Mus musculus Protein FAM169B (Fam169b)

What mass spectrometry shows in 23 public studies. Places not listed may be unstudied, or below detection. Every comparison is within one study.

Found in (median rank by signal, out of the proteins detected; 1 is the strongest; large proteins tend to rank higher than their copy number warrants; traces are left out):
  activated CD4+ T cells: no. 2000 of 4400 (1 study)
  CD4+ T cells: no. 3700 of 7400 (2 studies, 3400 to 4000)
  B cells: no. 3800 of 7200 (2 studies, 3300 to 4400)
  thymus: no. 4300 of 8000 (1 study)
  activated B cells: no. 4400 of 7800 (2 studies, 4200 to 4700)
  cytotoxic T cells: no. 4300 of 6800 (3 studies, 3700 to 4300)
  CD8+ T cells: no. 4300 of 6800 (6 studies, 3900 to 4700)
  T cells: no. 4400 of 6800 (2 studies, 4300 to 4500)
  liver: no. 5500 of 8600 (5 studies, 4000 to 6100)

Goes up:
  LPS + IL-4 stimulation vs naive [primary B cells from mouse lymph nodes, activated in culture]: 2.8x (n=3)

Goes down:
  Coasy ASO vs control ASO, both on CDAHFD [liver of mice]: 1.7x (n=6)
  hypoxia vs normoxia, wild type [murine T cells]: 1.5x (n=4)